Title: Protein abundance in human HEK-293T cells 12 hours after HIV-2 pseudovirion transduction [1-272 of 816]

These HEK-293T cells were exposed to HIV-2-based pseudovirions with polybrene and harvested at 12 hours. HIV-2 is related to HIV-1 but replicates more slowly and causes a milder, slower-progressing disease; the pseudovirions enter cells and complete early replication steps without spreading. Proteins from whole-cell lysates were identified by gel-based LC-MS/MS.

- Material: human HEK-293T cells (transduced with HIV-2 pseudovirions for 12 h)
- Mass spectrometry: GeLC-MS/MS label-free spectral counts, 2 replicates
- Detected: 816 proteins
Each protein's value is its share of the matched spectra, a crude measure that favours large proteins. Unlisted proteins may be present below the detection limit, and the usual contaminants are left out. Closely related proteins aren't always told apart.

- HSPD1; 4.6%
- ACTB; 4.5%
- ENO1; 2.4%
- EEF2; 1.5%
- ALDOA; 1.5%
- VIM; 1.3%
- EEF1A1/EEF1A1P5; 1.3%
- HNRNPA2B1; 1.1%
- H1-4; 1.1%
- NPM1; 1.1%
- HSPA1A/HSPA1B; 1%
- FLNA; 1%
- HSPA8; 0.99%
- NONO; 0.82%
- H2AC12/H2AC11/H2AC18; 0.81%
- PKM; 0.8%
- H2BC5; 0.79%
- NCL; 0.74%
- SFPQ; 0.72%
- CKB; 0.64%
- PHGDH; 0.62%
- PDIA3; 0.58%
- HNRNPM; 0.58%
- HNRNPU; 0.57%
- KHSRP; 0.56%
- MYH9; 0.55%
- HNRNPK; 0.55%
- HSPA5; 0.55%
- PPIA; 0.54%
- MDH2; 0.53%
- ATP5F1A; 0.53%
- HNRNPA1; 0.53%
- HSPA9; 0.53%
- PARP1; 0.53%
- CFL1; 0.51%
- TRIM28; 0.51%
- EEF1G; 0.5%
- YWHAZ; 0.5%
- GAPDH; 0.47%
- STIP1; 0.47%
- TUBB; 0.47%
- UBA52; 0.47%
- ATP5F1B; 0.46%
- RPL24; 0.46%
- RPL6; 0.45%
- RPL4; 0.44%
- VCP; 0.43%
- RPL5; 0.43%
- TUBA1B; 0.43%
- TPI1; 0.41%
- HNRNPC; 0.41%
- CCT3; 0.4%
- HMGB1; 0.39%
- PLEC; 0.39%
- RPS12; 0.38%
- UBA1; 0.37%
- HNRNPDL; 0.36%
- EIF4A1; 0.36%
- DDX17; 0.36%
- NUMA1; 0.35%
- YWHAQ; 0.35%
- TKT; 0.35%
- TLN1; 0.33%
- EIF3A; 0.33%
- LDHB; 0.33%
- CCT8; 0.32%
- HSP90AB1; 0.32%
- PGAM1; 0.31%
- RPS6; 0.31%
- PHB; 0.31%
- RPL19; 0.31%
- RPS5; 0.3%
- RPL13; 0.3%
- H3C15; 0.29%
- AK2; 0.29%
- EEF1D; 0.29%
- RPL8; 0.29%
- PCBP1; 0.28%
- FASN; 0.28%
- RBMX; 0.27%
- ATP1A1; 0.27%
- H4C1; 0.27%
- PRDX1; 0.26%
- RPS7; 0.26%
- ACTN4; 0.26%
- YWHAE; 0.26%
- XRCC6; 0.26%
- AMOT; 0.25%
- ACTG1; 0.25%
- YWHAB; 0.25%
- CACYBP; 0.24%
- PTBP1; 0.24%
- RPS14; 0.24%
- EIF4G1; 0.23%
- RPL26; 0.23%
- RPS11; 0.22%
- EIF5A; 0.22%
- RUVBL2; 0.22%
- FLNB; 0.22%
- MIF; 0.22%
- RPL14; 0.22%
- SRSF1; 0.22%
- H1-2; 0.22%
- AMY1A/AMY1B/AMY1C; 0.21%
- RPS3A; 0.21%
- RPS8; 0.21%
- RRBP1; 0.21%
- RPL7A; 0.21%
- RPL11; 0.2%
- HNRNPR; 0.2%
- SNRPA; 0.2%
- PFN1; 0.2%
- DDX5; 0.2%
- CCT4; 0.2%
- SRSF2; 0.19%
- MATR3; 0.19%
- CCT5; 0.19%
- CCT2; 0.19%
- PRKDC; 0.19%
- RPL3; 0.19%
- ST13; 0.18%
- AHCY; 0.18%
- MTHFD1; 0.18%
- PLS3; 0.18%
- YBX1; 0.18%
- HNRNPD; 0.18%
- RPS20; 0.18%
- FUBP1; 0.18%
- CDC37; 0.18%
- TPM4; 0.18%
- RAN; 0.18%
- HNRNPA3; 0.18%
- CCT7; 0.18%
- PGK1; 0.17%
- RPL35; 0.17%
- EEF1B2; 0.17%
- HNRNPH1; 0.17%
- ERH; 0.17%
- PRDX6; 0.17%
- PDIA4; 0.17%
- HSP90AA1; 0.17%
- KPNB1; 0.17%
- CAPZB; 0.17%
- SF3B2; 0.16%
- RPL29; 0.16%
- IMPDH2; 0.16%
- P4HB; 0.16%
- TPR; 0.16%
- PA2G4; 0.16%
- HNRNPAB; 0.15%
- HMGB2; 0.15%
- EZR; 0.15%
- HSP90B1; 0.15%
- ILF3; 0.15%
- MYH10; 0.15%
- RPL18; 0.15%
- XRCC5; 0.15%
- PSMA1; 0.15%
- RPSA; 0.15%
- RPS16; 0.14%
- TUBB4B; 0.14%
- GANAB; 0.14%
- KIF5B; 0.14%
- SFXN1; 0.14%
- SPTAN1; 0.14%
- SRSF3; 0.14%
- SLC1A5; 0.14%
- TCP1; 0.14%
- NME2; 0.14%
- HNRNPA0; 0.13%
- RPL17; 0.13%
- HNRNPL; 0.13%
- RPS10; 0.13%
- RPL12; 0.13%
- TALDO1; 0.13%
- SND1; 0.13%
- PGRMC1; 0.13%
- CAPZA1; 0.13%
- EPRS1; 0.13%
- SRRM2; 0.13%
- VCL; 0.13%
- PCNA; 0.13%
- PDIA6; 0.12%
- LDHA; 0.12%
- PABPN1; 0.12%
- SNW1; 0.12%
- NASP; 0.12%
- RPS19; 0.12%
- CLTC; 0.12%
- KHDRBS1; 0.12%
- SUPT16H; 0.11%
- RPL23; 0.11%
- LMNB1; 0.11%
- RPS27; 0.11%
- CAD; 0.11%
- RPS17; 0.11%
- CCT6A; 0.11%
- HCFC1; 0.11%
- RPL7; 0.11%
- EIF2S1; 0.11%
- SF3B1; 0.11%
- IGF2BP1; 0.11%
- PRKCSH; 0.11%
- SHMT2; 0.11%
- VARS1; 0.11%
- SF3A1; 0.11%
- RPL36; 0.11%
- ZC3HAV1; 0.11%
- NUP153; 0.11%
- KPNA2; 0.11%
- DYNC1H1; 0.11%
- SLC25A5; 0.1%
- ERP29; 0.1%
- PCBP2; 0.1%
- RPS25; 0.1%
- CTNNA1; 0.099%
- RBM14; 0.099%
- ATIC; 0.098%
- SF1; 0.098%
- RPS3; 0.098%
- PARK7; 0.098%
- RPL32; 0.097%
- H1-3; 0.097%
- LUC7L2; 0.096%
- RARS1; 0.096%
- EIF3C; 0.096%
- CALR; 0.095%
- MCM3; 0.095%
- H2AZ1; 0.094%
- ANXA2; 0.094%
- RPL10A; 0.094%
- SPTBN1; 0.094%
- SSBP1; 0.093%
- RANGAP1; 0.093%
- RANBP1; 0.093%
- ANP32A; 0.092%
- LARP1; 0.092%
- PABPC1; 0.092%
- CSE1L; 0.092%
- CLIC1; 0.091%
- YARS1; 0.091%
- SF3A3; 0.09%
- DDX3X; 0.09%
- STOML2; 0.09%
- NUDC; 0.09%
- PSME3; 0.089%
- PAICS; 0.089%
- APRT; 0.089%
- RPS18; 0.089%
- RPL28; 0.088%
- CAPRIN1; 0.087%
- KRT8; 0.087%
- MAPRE1; 0.087%
- RPL34; 0.087%
- KARS1; 0.086%
- KCTD12; 0.086%
- KRT18; 0.085%
- MSN; 0.085%
- AARS1; 0.085%
- RPL13A; 0.085%
- LRRC59; 0.084%
- CPSF6; 0.084%
- SET; 0.084%
- DHX9; 0.083%
- DUT; 0.083%
- DLD; 0.083%
- THRAP3; 0.083%
- SNU13; 0.083%
- PSMD6; 0.082%
- HDLBP; 0.082%
- PPP2R1A; 0.082%
- U2AF2; 0.082%

Abundant housekeeping proteins lead the list: HSP60, actin, alpha-enolase, elongation factors 2 and 1-alpha, vimentin and filamin A, followed by histones, nucleophosmin and hnRNPs. Ribosomal proteins and glycolytic enzymes such as triosephosphate isomerase and GAPDH are also well represented.